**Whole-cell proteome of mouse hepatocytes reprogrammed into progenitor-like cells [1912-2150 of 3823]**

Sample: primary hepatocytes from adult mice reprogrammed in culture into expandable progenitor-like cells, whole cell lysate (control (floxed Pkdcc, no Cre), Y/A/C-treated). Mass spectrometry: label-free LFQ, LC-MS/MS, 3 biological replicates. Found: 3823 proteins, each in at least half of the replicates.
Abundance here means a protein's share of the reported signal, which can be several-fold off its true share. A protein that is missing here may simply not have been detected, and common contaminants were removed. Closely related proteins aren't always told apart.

P3h1 (Prolyl 3-hydroxylase 1): 46 ppm; Cox6a1 (Cytochrome c oxidase subunit 6A1, mitochondrial): 46 ppm; Acbd3 (Golgi resident protein GCP60): 45 ppm; Slc16a1 (Monocarboxylate transporter 1): 45 ppm; Nt5c3b (7-methylguanosine phosphate-specific 5'-nucleotidase): 45 ppm; Sec24a (Protein transport protein Sec24A): 45 ppm; Gstt2 (Glutathione S-transferase theta-2): 45 ppm; Trim25 (E3 ubiquitin/ISG15 ligase TRIM25): 45 ppm; Papss1 (Bifunctional 3'-phosphoadenosine 5'-phosphosulfate synthase 1): 45 ppm; Micu1 (Calcium uptake protein 1, mitochondrial): 45 ppm; Msi2 (RNA-binding protein Musashi homolog 2): 45 ppm; Anpep (Aminopeptidase N): 44 ppm; Serping1 (Plasma protease C1 inhibitor): 44 ppm; Sh3glb1 (Endophilin-B1): 44 ppm; Samhd1 (Deoxynucleoside triphosphate triphosphohydrolase SAMHD1): 44 ppm; Mogs (Mannosyl-oligosaccharide glucosidase): 44 ppm; Mapk14 (Mitogen-activated protein kinase 14): 44 ppm; Son (Protein SON): 44 ppm; Aaas (Aladin): 44 ppm; Mrpl46 (Large ribosomal subunit protein mL46): 44 ppm; Xpot (Exportin-T): 44 ppm; Bcl2l1 (Bcl-2-like protein 1): 44 ppm; Mgat1 (Alpha-1,3-mannosyl-glycoprotein 2-beta-N-acetylglucosaminyltransferase): 44 ppm; Q6PIU9 (Uncharacterized protein FLJ45252 homolog): 44 ppm; Wdr77 (Methylosome protein WDR77): 44 ppm; Atp1b3 (Sodium/potassium-transporting ATPase subunit beta-3): 44 ppm; Snrpc (U1 small nuclear ribonucleoprotein C): 44 ppm.
Fahd2a (Oxaloacetate tautomerase Fahd2a, mitochondrial): 44 ppm; Il1rn (Interleukin-1 receptor antagonist protein): 44 ppm; Efl1 (Elongation factor-like GTPase 1): 44 ppm; Ndufs5 (NADH dehydrogenase [ubiquinone] iron-sulfur protein 5): 44 ppm; Mmp14 (Matrix metalloproteinase-14): 43 ppm; Mrpl19 (Large ribosomal subunit protein bL19m): 43 ppm; Prps1 (Ribose-phosphate pyrophosphokinase 1): 43 ppm; Exoc4 (Exocyst complex component 4): 43 ppm; Lamtor3 (Ragulator complex protein LAMTOR3): 43 ppm; Pelp1 (Proline-, glutamic acid- and leucine-rich protein 1): 43 ppm; Pgam5 (Serine/threonine-protein phosphatase PGAM5, mitochondrial): 43 ppm; Eif2b5 (Translation initiation factor eIF2B subunit epsilon): 43 ppm; Gstm3 (Glutathione S-transferase Mu 3): 43 ppm; Dipk2a (Divergent protein kinase domain 2A): 43 ppm; Mpv17 (Mitochondrial inner membrane protein Mpv17): 43 ppm; Uchl5 (Ubiquitin carboxyl-terminal hydrolase isozyme L5): 43 ppm; Washc2 (WASH complex subunit 2): 43 ppm; Hmox2 (Heme oxygenase 2): 43 ppm; Tor1aip1 (Torsin-1A-interacting protein 1): 43 ppm; Prkar2b (cAMP-dependent protein kinase type II-beta regulatory subunit): 43 ppm; Abi1 (Abl interactor 1): 43 ppm; Pygl (Glycogen phosphorylase, liver form): 43 ppm; Hsd11b1 (11-beta-hydroxysteroid dehydrogenase 1): 43 ppm; Nedd8 (Ubiquitin-like protein NEDD8): 43 ppm; Mettl26 (Methyltransferase-like 26): 43 ppm; Vti1b (Vesicle transport through interaction with t-SNAREs homolog 1B): 42 ppm; Usp4 (Ubiquitin carboxyl-terminal hydrolase 4): 42 ppm.
Syap1 (Synapse-associated protein 1): 42 ppm; Bdh2 (Dehydrogenase/reductase SDR family member 6): 42 ppm; Arpc1a (Actin-related protein 2/3 complex subunit 1A): 42 ppm; Phf5a (PHD finger-like domain-containing protein 5A): 42 ppm; Dcps (m7GpppX diphosphatase): 42 ppm; Pipox (Peroxisomal sarcosine oxidase): 42 ppm; Skic8 (Superkiller complex protein 8): 42 ppm; Igbp1 (Immunoglobulin-binding protein 1): 42 ppm; Cul5 (Cullin-5): 42 ppm; Slc39a7 (Zinc transporter SLC39A7): 42 ppm; Dpm1 (Dolichol-phosphate mannosyltransferase subunit 1): 42 ppm; Eps15l1 (Epidermal growth factor receptor substrate 15-like 1): 42 ppm; Kif13b (Kinesin-like protein): 42 ppm; Cbx1 (Chromobox protein homolog 1): 42 ppm; Xdh (Xanthine dehydrogenase/oxidase): 42 ppm; Erc1 (ELKS/Rab6-interacting/CAST family member 1): 42 ppm; Tcof1 (Treacle protein): 42 ppm; Phyhd1 (Phytanoyl-CoA dioxygenase domain-containing protein 1): 41 ppm; Cstf1 (Cleavage stimulation factor subunit 1): 41 ppm; Derl1 (Derlin-1): 41 ppm; Smap (Small acidic protein): 41 ppm; Prpf31 (U4/U6 small nuclear ribonucleoprotein Prp31): 41 ppm; Rab8a (Ras-related protein Rab-8A): 41 ppm; Ppcs (Phosphopantothenate--cysteine ligase): 41 ppm; Mrps30 (Large ribosomal subunit protein mL65): 41 ppm; Scamp1 (Secretory carrier-associated membrane protein 1): 41 ppm; Coq5 (2-methoxy-6-polyprenyl-1,4-benzoquinol methylase, mitochondrial): 41 ppm.
Pes1 (Pescadillo homolog): 41 ppm; Dguok (Deoxyguanosine kinase, mitochondrial): 41 ppm; Sdcbp (Syntenin-1): 41 ppm; Rhot1 (Mitochondrial Rho GTPase 1): 41 ppm; Anxa13 (Annexin A13): 41 ppm; Sf3b5 (Splicing factor 3B subunit 5): 41 ppm; Osbpl9 (Oxysterol-binding protein-related protein 9): 41 ppm; Atp6ap1 (V-type proton ATPase subunit S1): 41 ppm; Spcs1 (Signal peptidase complex subunit 1): 41 ppm; Srsf9 (Serine/arginine-rich splicing factor 9): 41 ppm; Arpin (Arpin): 41 ppm; Ppp3ca (Protein phosphatase 3 catalytic subunit alpha): 41 ppm; Ppp6r3 (Serine/threonine-protein phosphatase 6 regulatory subunit 3): 41 ppm; Sars2 (Serine--tRNA ligase, mitochondrial): 41 ppm; Cnn1 (Calponin-1): 41 ppm; Emc8 (ER membrane protein complex subunit 8): 41 ppm; Auh (Methylglutaconyl-CoA hydratase, mitochondrial): 41 ppm; Sec16a (Protein transport protein Sec16A): 40 ppm; Rsl1d1 (Ribosomal L1 domain-containing protein 1): 40 ppm; Pxdn (Peroxidasin homolog): 40 ppm; Mink1 (Misshapen-like kinase 1): 40 ppm; Sart1 (U4/U6.U5 tri-snRNP-associated protein 1): 40 ppm; Mgat2 (Alpha-1,6-mannosyl-glycoprotein 2-beta-N-acetylglucosaminyltransferase): 40 ppm; Tbl1x (F-box-like/WD repeat-containing protein TBL1X): 40 ppm; Syne1 (Nesprin-1): 40 ppm, detected in 2 of 3; Prkacb (cAMP-dependent protein kinase catalytic subunit beta): 40 ppm; Adrm1 (Proteasomal ubiquitin receptor ADRM1): 40 ppm.
Golga2 (Golgin subfamily A member 2): 40 ppm; Cryzl1 (Quinone oxidoreductase-like protein 1): 40 ppm; Nmral1 (NmrA-like family domain-containing protein 1): 40 ppm; Gfer (FAD-linked sulfhydryl oxidase ALR): 40 ppm; Src (Proto-oncogene tyrosine-protein kinase Src): 40 ppm; Tial1 (Nucleolysin TIAR): 40 ppm; Camk1 (Calcium/calmodulin-dependent protein kinase type 1): 40 ppm; Coq8b (Atypical kinase COQ8B, mitochondrial): 40 ppm; Nisch (Nischarin): 39 ppm; Copz1 (Coatomer subunit zeta-1): 39 ppm; Golm1 (Golgi membrane protein 1): 39 ppm; Acot7 (Cytosolic acyl coenzyme A thioester hydrolase): 39 ppm; Cyp2j6 (Cytochrome P450 2J6): 39 ppm; Klc4 (Kinesin light chain 4): 39 ppm; Vps28 (Vacuolar protein sorting-associated protein 28 homolog): 39 ppm; Las1l (Ribosomal biogenesis protein LAS1L): 39 ppm; Dynlt1 (Dynein light chain Tctex-type 1): 39 ppm; Eif4g3 (Eukaryotic translation initiation factor 4 gamma 3): 39 ppm; F11r (Junctional adhesion molecule A): 39 ppm; Pros1 (Vitamin K-dependent protein S): 39 ppm; Scrn2 (Secernin-2): 39 ppm; Bcl2l13 (Bcl-2-like protein 13): 39 ppm; Stx12 (Syntaxin-12): 39 ppm; Bola2 (BolA-like protein 2): 39 ppm; Fam91a1 (Protein FAM91A1): 39 ppm; Mrps31 (Small ribosomal subunit protein mS31): 39 ppm; Aox1 (Aldehyde oxidase 1): 39 ppm.
Glrx (Glutaredoxin-1): 39 ppm; Copg2 (Coatomer subunit gamma-2): 39 ppm; Map1b (Microtubule-associated protein 1B): 39 ppm; Osbpl3 (Oxysterol-binding protein-related protein 3): 38 ppm; Dhcr7 (7-dehydrocholesterol reductase): 38 ppm; Srsf10 (Serine/arginine-rich splicing factor 10): 38 ppm; Fcsk (L-fucose kinase): 38 ppm; Rbm17 (Splicing factor 45): 38 ppm; Coq7 (NADPH-dependent 3-demethoxyubiquinone 3-hydroxylase, mitochondrial): 38 ppm; Timp3 (Metalloproteinase inhibitor 3): 38 ppm; Timm8b (Mitochondrial import inner membrane translocase subunit Tim8 B): 38 ppm; M6pr (Cation-dependent mannose-6-phosphate receptor): 38 ppm; Rock1 (Rho-associated protein kinase 1): 38 ppm; Lancl1 (Glutathione S-transferase LANCL1): 38 ppm; Macf1 (Microtubule-actin cross-linking factor 1, isoforms 1/2/3/4): 38 ppm; Trappc3 (Trafficking protein particle complex subunit 3): 38 ppm; Araf (Serine/threonine-protein kinase A-Raf): 38 ppm; Supt6h (Transcription elongation factor SPT6): 38 ppm; Cryab (Alpha-crystallin B chain): 38 ppm; Tm9sf4 (Transmembrane 9 superfamily member 4): 38 ppm; Clpb (Mitochondrial disaggregase): 38 ppm; Gamt (Guanidinoacetate N-methyltransferase): 38 ppm; Bles03 (UPF0696 protein C11orf68 homolog): 38 ppm; Cdc5l (Cell division cycle 5-like protein): 38 ppm; Mms19 (MMS19 nucleotide excision repair protein homolog): 37 ppm; Eml4 (Echinoderm microtubule-associated protein-like 4): 37 ppm; Arih1 (E3 ubiquitin-protein ligase ARIH1): 37 ppm.
Rai14 (Ankycorbin): 37 ppm; Sumo1 (Small ubiquitin-related modifier 1): 37 ppm; Itgav (Integrin alpha-V): 37 ppm; Yme1l1 (ATP-dependent zinc metalloprotease YME1L1): 37 ppm; Slc7a11 (Cystine/glutamate transporter): 37 ppm; Tbc1d17 (TBC1 domain family member 17): 37 ppm; Brk1 (Protein BRICK1): 37 ppm; Ap2s1 (AP-2 complex subunit sigma): 37 ppm; Eif2b2 (Translation initiation factor eIF2B subunit beta): 37 ppm; Tubg1/Tubg2 (Tubulin gamma-1 chain): 37 ppm; Smpd1 (Sphingomyelin phosphodiesterase): 37 ppm; Cyp27a1 (Sterol 26-hydroxylase, mitochondrial): 37 ppm; Diaph1 (Protein diaphanous homolog 1): 37 ppm; Cdk5 (Cyclin-dependent kinase 5): 37 ppm; Brix1 (Ribosome biogenesis protein BRX1 homolog): 37 ppm; Cttnbp2nl (CTTNBP2 N-terminal-like protein): 37 ppm; Lmf2 (Lipase maturation factor 2): 37 ppm; Stam (Signal transducing adapter molecule 1): 37 ppm; Drg2 (Developmentally-regulated GTP-binding protein 2): 37 ppm; Timm29 (Mitochondrial import inner membrane translocase subunit Tim29): 37 ppm; Tmem11 (Transmembrane protein 11, mitochondrial): 37 ppm; Mrps2 (Small ribosomal subunit protein uS2m): 37 ppm; Irf2bp2 (Interferon regulatory factor 2-binding protein 2): 37 ppm; Arl3 (ADP-ribosylation factor-like protein 3): 37 ppm; Ccdc51 (Mitochondrial potassium channel): 37 ppm; Apoo (MICOS complex subunit Mic26): 37 ppm; Pds5b (Sister chromatid cohesion protein PDS5 homolog B): 37 ppm.
Mrrf (Ribosome-recycling factor, mitochondrial): 37 ppm; Grsf1 (G-rich sequence factor 1): 36 ppm; Pycr1 (Pyrroline-5-carboxylate reductase 1, mitochondrial): 36 ppm; Nqo2 (Ribosyldihydronicotinamide dehydrogenase [quinone]): 36 ppm; Ddx42 (ATP-dependent RNA helicase DDX42): 36 ppm; Rnf13 (E3 ubiquitin-protein ligase RNF13): 36 ppm; Cnpy4 (Protein canopy homolog 4): 36 ppm; Pdgfc (Platelet-derived growth factor C): 36 ppm; Pml (Protein PML): 36 ppm; Ifitm3 (Interferon-induced transmembrane protein 3): 36 ppm; Pgrmc2 (Membrane-associated progesterone receptor component 2): 36 ppm; Ppp1r9b (Neurabin-2): 36 ppm; Bche (Cholinesterase): 36 ppm; Mov10 (Putative helicase MOV-10): 36 ppm; Nasp (Nuclear autoantigenic sperm protein): 36 ppm; Ciao1 (Probable cytosolic iron-sulfur protein assembly protein CIAO1): 36 ppm; Ndufs7 (NADH dehydrogenase [ubiquinone] iron-sulfur protein 7, mitochondrial): 36 ppm; Nop2 (28S rRNA (cytosine-C(5))-methyltransferase): 36 ppm; Arf5 (ADP-ribosylation factor 5): 36 ppm; Supv3l1 (ATP-dependent RNA helicase SUPV3L1, mitochondrial): 35 ppm; Sh3pxd2b (SH3 and PX domain-containing protein 2B): 35 ppm; Epb41 (Protein 4.1): 35 ppm; Tomm34 (Mitochondrial import receptor subunit TOM34): 35 ppm; Tamm41 (Phosphatidate cytidylyltransferase, mitochondrial): 35 ppm; Otc (Ornithine transcarbamylase, mitochondrial): 35 ppm; Mpp1 (55 kDa erythrocyte membrane protein): 35 ppm; Rab3gap2 (Rab3 GTPase-activating protein non-catalytic subunit): 35 ppm.
Commd7 (COMM domain-containing protein 7): 35 ppm; Bop1 (Ribosome biogenesis protein BOP1): 35 ppm; Fnbp1l (Formin-binding protein 1-like): 35 ppm; Hccs (Holocytochrome c-type synthase): 35 ppm; Cc2d1b (Coiled-coil and C2 domain-containing protein 1B): 35 ppm; Mpi (Mannose-6-phosphate isomerase): 35 ppm; Smyd5 (Protein-lysine N-trimethyltransferase SMYD5): 35 ppm; Entpd5 (Ectonucleoside triphosphate diphosphohydrolase 5): 35 ppm; Mcat (Malonyl-CoA-acyl carrier protein transacylase, mitochondrial): 35 ppm; Hkdc1 (Hexokinase HKDC1): 35 ppm; Lyz2 (Lysozyme C-2): 35 ppm; Gtf2f1 (General transcription factor IIF subunit 1): 35 ppm; Hebp1 (Heme-binding protein 1): 35 ppm; Gstt3 (Glutathione S-transferase theta-3): 35 ppm; Snap29 (Synaptosomal-associated protein 29): 35 ppm; Afg1l (AFG1-like ATPase): 35 ppm; Me2 (NAD-dependent malic enzyme, mitochondrial): 35 ppm; Csnk2b (Casein kinase II subunit beta): 35 ppm; Lcmt1 (Leucine carboxyl methyltransferase 1): 35 ppm; Pdcd4 (Programmed cell death protein 4): 35 ppm; Stxbp3 (Syntaxin-binding protein 3): 35 ppm; Sccpdh (Saccharopine dehydrogenase-like oxidoreductase): 35 ppm; Rap1gds1 (Rap1 GTPase-GDP dissociation stimulator 1): 35 ppm.